## YMR160W, Uncharacterized protein YMR160W in Saccharomyces cerevisiae

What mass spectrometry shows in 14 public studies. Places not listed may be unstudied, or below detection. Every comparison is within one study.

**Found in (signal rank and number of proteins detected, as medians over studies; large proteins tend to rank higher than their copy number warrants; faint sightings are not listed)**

- cultured cells	no. 2600 of 3900 (3 studies, 2600 to 3400)

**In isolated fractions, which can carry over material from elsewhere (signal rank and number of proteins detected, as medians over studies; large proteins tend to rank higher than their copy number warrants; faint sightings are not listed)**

- cultured cells, vacuoles	no. 210 of 1600 (4 studies, 82 to 400)
- cultured cells, vacuolar membrane	no. 500 of 2600 (1 study)

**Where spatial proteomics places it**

- vacuole	yeast cells

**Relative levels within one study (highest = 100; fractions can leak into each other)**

- fractions of cultured cells: ER membranes, Rtn1 immunoisolation 100, carbonate-washed membranes 45, crude membranes 26, whole 10
- fractions of cultured cells: 6,000 g pellet 100, 3,000 g pellet 40, 12,000 g pellet 31, 1,000 g pellet 16, down to 24,000 g pellet 5

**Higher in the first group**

- oleate vs glucose as carbon source [whole cells of Saccharomyces cerevisiae strain BY4741]: 1.6x (n=4)

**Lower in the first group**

- 2 h recovery vs YPE growth, wild type [Saccharomyces cerevisiae cells]: 1.8x (n=3)